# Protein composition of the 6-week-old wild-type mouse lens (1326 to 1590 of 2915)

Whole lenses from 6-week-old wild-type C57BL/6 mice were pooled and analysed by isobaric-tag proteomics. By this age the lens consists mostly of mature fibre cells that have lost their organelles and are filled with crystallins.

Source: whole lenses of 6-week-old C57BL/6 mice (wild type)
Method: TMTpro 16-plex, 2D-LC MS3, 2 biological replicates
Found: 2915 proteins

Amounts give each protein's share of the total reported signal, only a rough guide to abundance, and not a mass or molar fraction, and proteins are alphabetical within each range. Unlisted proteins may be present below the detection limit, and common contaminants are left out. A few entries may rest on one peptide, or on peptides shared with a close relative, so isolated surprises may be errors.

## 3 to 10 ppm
Abhd4
Abi2
Acadm
Actl6a
Acy1
Adrm1
Agfg1
Ahcyl2
Aip
Akt1s1
Alcam
Aldh18a1
Aldh1b1
Anp32b
Anp32e
Antkmt
Ap3b1
Ap3m1
Arpc5l
As3mt
Asap1
Asph
Atp6v0d1
Atp6v1f
Babam1
Bag1
Bola2
Calcoco1
Capn1
Ccdc47
Ccs
Cdc23
Ciapin1
Ckm
Cmas
Col4a2
Cp
Cpt1a
Ctnnd2
Dcakd
Dctn6
Dcun1d1
Decr1
Dek
Dhrs1
Dipk2a
Dlgap4
Dmtn
Dnajb11
Drg1
Dtd1
Dtymk
Echs1
Eef1akmt2
Eef1e1
Eif2b4
Eif2b5
Eif6
Elmo2
Eps15
Erh
Erp44
Ewsr1
Fam107b
Fam114a1
FAM120A
Fbn2
Fggy
Flad1
Fryl
Ftl1
Gak
Galnt2
Get4
Gmps
Gnaq
Golga4
Gphn
Gstz1
H1-1
H1-4
H2ax
H3c1
H3c2
Hdac2
Hgs
Hk1
Hk2
Hmbs
Hmgcs1
Hmgn1
Hnrnpab
Hp1bp3
Idh3g
Igf2bp1
Igf2bp3
Inf2
Inpp5a
Itpk1
Jam3
Jpt2
Jup
Khdrbs1
Khsrp
Kif1c
Kif21a
Kif2a
Kpna1
Ktn1
Lama2
Lemd2
Lsm7
Lzic
Mab21l1
Macroh2a2
Manf
Map1s
Map2k4
Mapre2
Mecp2
Mlf2
Mocs3
Mri1
Msi1
Msi2
Msto1
Mtch2
Mtco2
Mtmr7
Naa12
Naa25
Naa40
Nae1
Nanp
Nans
Nasp
Ndufa10
Ndufb11
Ndufb6
Ndufb9
Ndufs3
Ndufs6
Nf1
Nit1
Nmral1
Nnt
Npepl1
Nsun2
Nt5c3b
Nucks1
Nudt22
Nup205
Ogt
Oplah
Optn
Osbp2
Osbpl11
Pacs2
Paip1
Pc
Pcna
Pdcd4
Pdcd6
Pdha1
Pdxdc1
Pdxk
Pfdn1
Pfdn5
Picalm
Pin4
Pip4k2c
Plpbp
Plxnb2
Pmm2
Pmpca
Pmvk
Polr2g
Prkcsh
Prpsap2
Prrc1
Prxl2a
Prxl2b
Ptpn23
Pts
Rab3a
Rab3gap2
Rab5b
Rab8a
Rabggtb
Rae1
Rbbp9
Rcc2
Rdh14
Ric8a
Rnpep
Rock2
Rpa1
Rpl18
Rtn3
Rwdd1
Saal1
Samm50
Sec11a
Sec22b
Sec61a1
Sephs1
Septin11
Sesn3
Sgta
Sh3bgrl
Sh3gl1
Shmt2
Sipa1l3
Skt
Slc2a1
Slc7a1
Slc7a5
Smap1
Smarca4
Snap91
Snrnp70
Snrpb
Sqor
Sra1
Srp14
Srp9
Srsf6
Stard10
Stat3
Strip1
Stt3b
Suclg2
Susd2
Tbce
Tcea1
Thoc1
Thoc3
Thumpd1
Thumpd3
Tma7
Tmed9
Tmem40
Tollip
Tomm34
Tomm70
Ttc27
Tubb3
U2af2
Ube2i
Ube3a
Ubl5
Ubqln1
Ubxn6
Ufl1
Upp1
Uqcrb
Usp47
Vac14
Vapb
Vat1l
Vps26a
Vps28
Vps33b
Vta1
Xpot